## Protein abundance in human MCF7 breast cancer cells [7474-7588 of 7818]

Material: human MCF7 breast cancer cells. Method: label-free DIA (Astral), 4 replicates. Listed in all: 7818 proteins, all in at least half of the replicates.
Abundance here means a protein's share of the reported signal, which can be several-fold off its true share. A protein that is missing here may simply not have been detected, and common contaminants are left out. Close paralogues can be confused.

BRCA2 [P51587]: 0.86 ppm; ZFP1 [Q6P2D0]: 0.86 ppm; SHQ1 [Q6PI26]: 0.86 ppm; DENND3 [A2RUS2]: 0.85 ppm; RAD51D [O75771]: 0.85 ppm; PCNX3 [Q9H6A9]: 0.85 ppm; CNNM2 [Q9H8M5]: 0.85 ppm; LPAR2 [Q9HBW0]: 0.85 ppm; NUDT6 [P53370]: 0.85 ppm; DNAJB9 [Q9UBS3]: 0.84 ppm; NUDT7 [P0C024]: 0.84 ppm; GRAMD1A [Q96CP6]: 0.83 ppm; ZBTB17 [Q13105]: 0.83 ppm; GPBP1 [Q86WP2]: 0.83 ppm; TSKU [Q8WUA8]: 0.83 ppm.
ALG12 [Q9BV10]: 0.83 ppm; PAPPA2 [Q9BXP8]: 0.83 ppm; CDC6 [Q99741]: 0.82 ppm; TMEM259 [Q4ZIN3]: 0.82 ppm; FAM193A [P78312]: 0.82 ppm; MARCHF7 [Q9H992]: 0.81 ppm; RAP2A [P10114]: 0.81 ppm; SH3BP2 [P78314]: 0.81 ppm; NR1H3/NR1H2 [Q13133]: 0.81 ppm; MFSD6 [Q6ZSS7]: 0.8 ppm; SLC66A2 [Q8N2U9]: 0.8 ppm; IMMP2L [Q96T52]: 0.8 ppm; PRR14L [Q5THK1]: 0.79 ppm; SELENON [Q9NZV5]: 0.78 ppm; TMEM175 [Q9BSA9]: 0.78 ppm.
MTFMT [Q96DP5]: 0.78 ppm; PLEKHH3 [Q7Z736]: 0.78 ppm; GNG5 [P63218]: 0.77 ppm; REST [Q13127]: 0.77 ppm; SLC12A6 [Q9UHW9]: 0.77 ppm; YJU2B [P13994]: 0.76 ppm; CCN2 [P29279]: 0.76 ppm; RIN2 [Q8WYP3]: 0.76 ppm; OBI1 [Q5W0B1]: 0.76 ppm; TEP1 [Q99973]: 0.75 ppm; CEP83 [Q9Y592]: 0.75 ppm; FGF13 [Q92913]: 0.74 ppm; DNAJC10 [Q8IXB1]: 0.74 ppm; CCDC106 [Q9BWC9]: 0.74 ppm; FAM185A [Q8N0U4]: 0.74 ppm.
MGAT4A [Q9UM21]: 0.73 ppm; TPST1 [O60507]: 0.73 ppm; ZNF639 [Q9UID6]: 0.73 ppm; MANEAL [Q5VSG8]: 0.73 ppm; CLYBL [Q8N0X4]: 0.73 ppm; FBXL20 [Q96IG2]: 0.73 ppm; MSANTD2 [Q6P1R3]: 0.72 ppm; KRCC1 [Q9NPI7]: 0.72 ppm; SPIN4 [Q56A73]: 0.71 ppm; EDEM2 [Q9BV94]: 0.71 ppm; MTRF1L [Q9UGC7]: 0.71 ppm; CRACDL [Q6NV74]: 0.71 ppm; AXIN1 [O15169]: 0.71 ppm; PDE7A [Q13946]: 0.7 ppm; TOGARAM1 [Q9Y4F4]: 0.7 ppm.
NEIL2 [Q969S2]: 0.7 ppm; NET1 [Q7Z628]: 0.7 ppm; ARID3B [Q8IVW6]: 0.7 ppm; DUSP9 [Q99956]: 0.7 ppm; METTL25 [Q8N6Q8]: 0.69 ppm; CELSR1 [Q9NYQ6]: 0.69 ppm; BCL2L12 [Q9HB09]: 0.69 ppm; TTC9 [Q92623]: 0.68 ppm; TTC7A [Q9ULT0]: 0.68 ppm; CENPO [Q9BU64]: 0.68 ppm; SYNE4 [Q8N205]: 0.68 ppm; KIAA0586 [Q9BVV6]: 0.68 ppm; TOMM40L [Q969M1]: 0.68 ppm; ACOT11 [Q8WXI4]: 0.67 ppm; TIMP2 [P16035]: 0.67 ppm.
TAF11 [Q15544]: 0.66 ppm; HCAR1 [Q9BXC0]: 0.66 ppm; FZD7 [O75084]: 0.65 ppm; PRMT2 [P55345]: 0.65 ppm; KAZN [Q674X7]: 0.64 ppm; SRSF8 [Q9BRL6]: 0.64 ppm; RNF170 [Q96K19]: 0.64 ppm; JOSD2 [Q8TAC2]: 0.64 ppm; SLC38A9 [Q8NBW4]: 0.63 ppm; DZIP3 [Q86Y13]: 0.63 ppm; STK16 [O75716]: 0.63 ppm; C1orf43 [Q9BWL3]: 0.63 ppm; SHPRH [Q149N8]: 0.63 ppm; ZSCAN25 [Q6NSZ9]: 0.63 ppm; CGNL1 [Q0VF96]: 0.62 ppm.
MLLT6 [P55198]: 0.62 ppm; IMUP [Q9GZP8]: 0.62 ppm; AEBP2 [Q6ZN18]: 0.62 ppm; SBF2 [Q86WG5]: 0.62 ppm; R3HCC1L [Q7Z5L2]: 0.61 ppm; VASN [Q6EMK4]: 0.61 ppm; TRAK2 [O60296]: 0.61 ppm; ZFP64 [Q9NTW7]: 0.61 ppm; CHFR [Q96EP1]: 0.61 ppm; ZNF280D [Q6N043]: 0.6 ppm; METAP1D [Q6UB28]: 0.6 ppm; CABLES1 [Q8TDN4]: 0.59 ppm; BRI3 [O95415]: 0.59 ppm; UQCC4 [Q4G0I0]: 0.58 ppm; GKAP1 [Q5VSY0]: 0.58 ppm.
RNFT1 [Q5M7Z0]: 0.58 ppm; TAFAZZIN [Q16635]: 0.58 ppm; KATNAL1 [Q9BW62]: 0.57 ppm; PTPRU [Q92729]: 0.57 ppm; C12orf57 [Q99622]: 0.57 ppm; TMCO4 [Q5TGY1]: 0.57 ppm; TCTN3 [Q6NUS6]: 0.57 ppm; TRIM14 [Q14142]: 0.56 ppm; KAT14 [Q9H8E8]: 0.56 ppm; TMEM131L [A2VDJ0]: 0.56 ppm.